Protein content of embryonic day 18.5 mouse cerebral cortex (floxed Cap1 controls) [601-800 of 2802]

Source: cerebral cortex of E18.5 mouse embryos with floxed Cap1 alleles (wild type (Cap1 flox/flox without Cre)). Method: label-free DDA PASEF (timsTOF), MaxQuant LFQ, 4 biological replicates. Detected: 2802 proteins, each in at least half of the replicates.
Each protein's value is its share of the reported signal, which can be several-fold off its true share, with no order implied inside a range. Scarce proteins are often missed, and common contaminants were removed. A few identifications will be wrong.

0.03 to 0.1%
gene	accession	protein
Akt3	Q9WUA6	RAC-gamma serine/threonine-protein kinase
Dynll1	P63168	Dynein light chain 1, cytoplasmic
Eif2a	Q8BJW6	Eukaryotic translation initiation factor 2A
Eif5a	P63242	Eukaryotic translation initiation factor 5A-1
Farp1	F8VPU2	FERM, ARHGEF and pleckstrin domain-containing protein 1
Lsm4	Q9QXA5	U6 snRNA-associated Sm-like protein LSm4
Nucks1	Q80XU3	Nuclear ubiquitous casein and cyclin-dependent kinase substrate 1
Pcbp2	Q61990	Poly(rC)-binding protein 2
Prkacb	P68181	cAMP-dependent protein kinase catalytic subunit beta
Rac1/Rac2	P63001	Ras-related C3 botulinum toxin substrate 1
Rpl18a	P62717	Large ribosomal subunit protein eL20
Rps26	P62855	Small ribosomal subunit protein eS26

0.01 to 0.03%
gene	accession	protein_name
Acaca	Q5SWU9	Acetyl-CoA carboxylase 1
Acot7	Q91V12	Cytosolic acyl coenzyme A thioester hydrolase
Actn4	P57780	Alpha-actinin-4
Add2	Q9QYB8	Beta-adducin
Adh5	P28474	Alcohol dehydrogenase class-3
Ago2	Q8CJG0	Protein argonaute-2
Aimp1	P31230	Aminoacyl tRNA synthase complex-interacting multifunctional protein 1
Akt1	P31750	RAC-alpha serine/threonine-protein kinase
Alad	P10518	Delta-aminolevulinic acid dehydratase
Alg2	Q9DBE8	Alpha-1,3/1,6-mannosyltransferase ALG2
Anp32e	P97822	Acidic leucine-rich nuclear phosphoprotein 32 family member E
Anxa5	P48036	Annexin A5
Ap2a2	P17427	AP-2 complex subunit alpha-2
Ap2m1	P84091	AP-2 complex subunit mu
Appl1	Q8K3H0	DCC-interacting protein 13-alpha
Aprt	P08030	Adenine phosphoribosyltransferase
Arf2	Q8BSL7	ADP-ribosylation factor 2
Arf5	P84084	ADP-ribosylation factor 5
Arhgap1	Q5FWK3	Rho GTPase-activating protein 1
Arhgef2	Q60875	Rho guanine nucleotide exchange factor 2
Arpc1a	Q9R0Q6	Actin-related protein 2/3 complex subunit 1A
Atp5f1c	Q91VR2	ATP synthase F(1) complex subunit gamma, mitochondrial
Atp5mf	P56135	ATP synthase F(0) complex subunit f, mitochondrial
Atp6v1b2	P62814	V-type proton ATPase subunit B, brain isoform
Atp6v1d	P57746	V-type proton ATPase subunit D
Atrx	Q61687	Transcriptional regulator ATRX
Baz1b	Q9Z277	Tyrosine-protein kinase BAZ1B
Bdh1	Q80XN0	D-beta-hydroxybutyrate dehydrogenase, mitochondrial
Blmh	Q8R016	Bleomycin hydrolase
Cab39	Q06138	Calcium-binding protein 39
Capza2	P47754	F-actin-capping protein subunit alpha-2
Casp3	P70677	Caspase-3
Cat	P24270	Catalase
Cbx2	P30658	Chromobox protein homolog 2
Cbx5	Q61686	Chromobox protein homolog 5
Ccdc12	Q8R344	Coiled-coil domain-containing protein 12
Ccdc88a	Q5SNZ0	Girdin
Cdc5l	Q6A068	Cell division cycle 5-like protein
Cend1	Q9JKC6	Cell cycle exit and neuronal differentiation protein 1
Chd1	P40201	Chromodomain-helicase-DNA-binding protein 1
Cmpk1	Q9DBP5	UMP-CMP kinase
Cnn3	Q9DAW9	Calponin-3
Coro1a	O89053	Coronin-1A
Cotl1	Q9CQI6	Coactosin-like protein
Cpsf6	Q6NVF9	Cleavage and polyadenylation specificity factor subunit 6
Cpsf7	Q8BTV2	Cleavage and polyadenylation specificity factor subunit 7
Crkl	P47941	Crk-like protein
Ctbp1	O88712	C-terminal-binding protein 1
Ctnnb1	Q02248	Catenin beta-1
Cttnbp2	B9EJA2	Cortactin-binding protein 2
Cyria	Q8BHZ0	CYFIP-related Rac1 interactor A
Cyrib	Q921M7	CYFIP-related Rac1 interactor B
Dars1	Q922B2	Aspartate--tRNA ligase, cytoplasmic
Dcakd	Q8BHC4	Dephospho-CoA kinase domain-containing protein
Ddx50	Q99MJ9	ATP-dependent RNA helicase DDX50
Ddx6	P54823	Probable ATP-dependent RNA helicase DDX6
Dlg2	Q91XM9	Disks large homolog 2
Dnaja1	P63037	DnaJ homolog subfamily A member 1
Dnm1	P39053	Dynamin-1
Eef1d	P57776	Elongation factor 1-delta
Ehd1	Q9WVK4	EH domain-containing protein 1
Eif4a2	P10630	Eukaryotic initiation factor 4A-II
Elavl4	Q61701	ELAV-like protein 4
Esd	Q9R0P3	S-formylglutathione hydrolase
Farsb	Q9WUA2	Phenylalanine--tRNA ligase beta subunit
Fig4	Q91WF7	Polyphosphoinositide phosphatase
Fip1l1	Q9D824	Pre-mRNA 3'-end-processing factor FIP1
Fnbp1l	Q8K012	Formin-binding protein 1-like
Gap43	P06837	Neuromodulin
Gars1	Q9CZD3	Glycine--tRNA ligase
Gart	Q64737	Trifunctional purine biosynthetic protein adenosine-3
Gcn1	E9PVA8	Stalled ribosome sensor GCN1
Gdap1	O88741	Ganglioside-induced differentiation-associated protein 1
Glud1	P26443	Glutamate dehydrogenase 1, mitochondrial
Gmps	Q3THK7	GMP synthase [glutamine-hydrolyzing]
Gnai2	P08752	Guanine nucleotide-binding protein G(i) subunit alpha-2
Gnas	Q6R0H7	Guanine nucleotide-binding protein G(s) subunit alpha isoforms XLas
Golga3	P55937	Golgin subfamily A member 3
Got2	P05202	Aspartate aminotransferase, mitochondrial
Gtf2i	Q9ESZ8	General transcription factor II-I
H2bc26	Q8CGP0	Histone H2B type 3-B
Hdgf	P51859	Hepatoma-derived growth factor
Hip1r	Q9JKY5	Huntingtin-interacting protein 1-related protein
Hk1	P17710	Hexokinase-1
Hnrnpll	Q921F4	Heterogeneous nuclear ribonucleoprotein L-like
Hsph1	Q61699	Heat shock protein 105 kDa
Huwe1	Q7TMY8	E3 ubiquitin-protein ligase HUWE1
Hyou1	Q9JKR6	Hypoxia up-regulated protein 1
Ik	Q9Z1M8	Protein Red
Impa1	O55023	Inositol monophosphatase 1
Impdh2	P24547	Inosine-5'-monophosphate dehydrogenase 2
Inpp4a	Q9EPW0	Inositol polyphosphate-4-phosphatase type I A
Ipo5	Q8BKC5	Importin-5
Ipo7	Q9EPL8	Importin-7
Kctd12	Q6WVG3	BTB/POZ domain-containing protein KCTD12
Kif21b	Q9QXL1	Kinesin-like protein KIF21B
Kif2a	P28740	Kinesin-like protein KIF2A
Klc1	O88447	Kinesin light chain 1
Lancl2	Q9JJK2	LanC-like protein 2
Lmnb2	P21619	Lamin-B2
Lonp1	Q8CGK3	Lon protease homolog, mitochondrial
Lrpprc	Q6PB66	Leucine-rich PPR motif-containing protein, mitochondrial
Luc7l3	Q5SUF2	Luc7-like protein 3
Magohb/Magoh	Q9CQL1	Protein mago nashi homolog 2
Maoa	Q64133	Amine oxidase [flavin-containing] A
Mapk3	Q63844	Mitogen-activated protein kinase 3
Mars1	Q68FL6	Methionine--tRNA ligase, cytoplasmic
Mbd3	Q9Z2D8	Methyl-CpG-binding domain protein 3
Mta1	Q8K4B0	Metastasis-associated protein MTA1
Naa15	Q80UM3	N-alpha-acetyltransferase 15, NatA auxiliary subunit
Nap1l1	P28656	Nucleosome assembly protein 1-like 1
Ndufa6	Q9CQZ5	NADH dehydrogenase [ubiquinone] 1 alpha subcomplex subunit 6
Ndufs2	Q91WD5	NADH dehydrogenase [ubiquinone] iron-sulfur protein 2, mitochondrial
Nedd8	P29595	Ubiquitin-like protein NEDD8
Nfib	P97863	Nuclear factor 1 B-type
Nmral1	Q8K2T1	NmrA-like family domain-containing protein 1
Nop58	Q6DFW4	Nucleolar protein 58
Nudt11/Nudt10	P0C028	Diphosphoinositol polyphosphate phosphohydrolase 3-beta
Ogdh	Q60597	2-oxoglutarate dehydrogenase complex component E1
Oxct1	Q9D0K2	Succinyl-CoA:3-ketoacid coenzyme A transferase 1, mitochondrial
P4hb	P09103	Protein disulfide-isomerase
Paics	Q9DCL9	Bifunctional phosphoribosylaminoimidazole carboxylase/phosphoribosylaminoimidazole succinocarboxamide synthetase
Pak2	Q8CIN4	Serine/threonine-protein kinase PAK 2
Pak3	Q61036	Serine/threonine-protein kinase PAK 3
Pcbp1	P60335	Poly(rC)-binding protein 1
Pds5b	Q4VA53	Sister chromatid cohesion protein PDS5 homolog B
Pebp1	P70296	Phosphatidylethanolamine-binding protein 1
Pgd	Q9DCD0	6-phosphogluconate dehydrogenase, decarboxylating
Pgm2	Q7TSV4	Phosphopentomutase
Phb1	P67778	Prohibitin 1
Pin4	Q9CWW6	Peptidyl-prolyl cis-trans isomerase NIMA-interacting 4
Pip4k2b	Q80XI4	Phosphatidylinositol 5-phosphate 4-kinase type-2 beta
Ppp1r9b	Q6R891	Neurabin-2
Ppp3cb	P48453	Serine/threonine-protein phosphatase 2B catalytic subunit beta isoform
Ppp4c	P97470	Serine/threonine-protein phosphatase 4 catalytic subunit
Prdx6	O08709	Peroxiredoxin-6
Prrc2c	Q3TLH4	Protein PRRC2C
Psma5	Q9Z2U1	Proteasome subunit alpha type-5
Psmd1	Q3TXS7	26S proteasome non-ATPase regulatory subunit 1
Psmd12	Q9D8W5	26S proteasome non-ATPase regulatory subunit 12
Psme2	P97372	Proteasome activator complex subunit 2
Ptpn2	Q06180	Tyrosine-protein phosphatase non-receptor type 2
Rab14	Q91V41	Ras-related protein Rab-14
Rab35	Q6PHN9	Ras-related protein Rab-35
Rala	P63321	Ras-related protein Ral-A
Rbm25	B2RY56	RNA-binding protein 25
Rpl13a	P19253	Large ribosomal subunit protein uL13
Rpn2	Q9DBG6	Dolichyl-diphosphooligosaccharide--protein glycosyltransferase subunit 2
Rps6ka5	Q8C050	Ribosomal protein S6 kinase alpha-5
Rtn1	Q8K0T0	Reticulon-1
Sart1	Q9Z315	U4/U6.U5 tri-snRNP-associated protein 1
Sec22b	O08547	Vesicle-trafficking protein SEC22b
Sec31a	Q3UPL0	Protein transport protein Sec31A
Selenoh	Q3UQA7	Selenoprotein H
Sephs1	Q8BH69	Selenide, water dikinase 1
Septin3	Q9Z1S5	Neuronal-specific septin-3
Septin5	Q9Z2Q6	Septin-5
Sf3a1	Q8K4Z5	Splicing factor 3A subunit 1
Sf3b1	Q99NB9	Splicing factor 3B subunit 1
Sf3b3	Q921M3	Splicing factor 3B subunit 3
Slc1a3	P56564	Excitatory amino acid transporter 1
Smarca4	Q3TKT4	SWI/SNF-related matrix-associated actin-dependent regulator of chromatin subfamily A member 4
Smc1a	Q9CU62	Structural maintenance of chromosomes protein 1A
Smc3	Q9CW03	Structural maintenance of chromosomes protein 3
Snrpe	P62305	Small nuclear ribonucleoprotein E
Snw1	Q9CSN1	SNW domain-containing protein 1
Snx12	O70493	Sorting nexin-12
Snx6	Q6P8X1	Sorting nexin-6
Strap	Q9Z1Z2	Serine-threonine kinase receptor-associated protein
Syne2	Q6ZWQ0	Nesprin-2
Tcea1	P10711	Transcription elongation factor A protein 1
Tcerg1	Q8CGF7	Transcription elongation regulator 1
Tcof1	O08784	Treacle protein
Tmed10	Q9D1D4	Transmembrane emp24 domain-containing protein 10
Tpt1	P63028	Translationally-controlled tumor protein
Tra2a	Q6PFR5	Transformer-2 protein homolog alpha
Traf3	Q60803	TNF receptor-associated factor 3
Tsg101	Q61187	Tumor susceptibility gene 101 protein
Twf1	Q91YR1	Twinfilin-1
U2af1	Q9D883	Splicing factor U2AF 35 kDa subunit
U2af2	P26369	Splicing factor U2AF 65 kDa subunit
Usp22	Q5DU02	Ubiquitin carboxyl-terminal hydrolase 22
Vps35	Q9EQH3	Vacuolar protein sorting-associated protein 35
Xrn2	Q9DBR1	5'-3' exoribonuclease 2
Ybx3	Q9JKB3	Y-box-binding protein 3
Znf22	Q9ERU3	Zinc finger protein 22
Znf512	Q69Z99	Zinc finger protein 512
Znf668	Q8K2R5	Zinc finger protein 668